# ENY2 (Transcription and mRNA export factor ENY2) in Chlorocebus sabaeus

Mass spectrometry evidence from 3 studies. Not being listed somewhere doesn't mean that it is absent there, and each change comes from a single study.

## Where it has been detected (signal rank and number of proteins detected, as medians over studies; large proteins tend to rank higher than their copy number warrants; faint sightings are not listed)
  Vero E6 cells [rank 960 of 5100 (2 studies, 720 to 1200)]
  Vero E6 cells (Chlorocebus sabaeus with Severe acute respiratory syndrome coronavirus 2) [rank 1100 of 5200 (2 studies, 860 to 1300)]
  COS-7 cells [rank 1800 of 7900 (1 study)]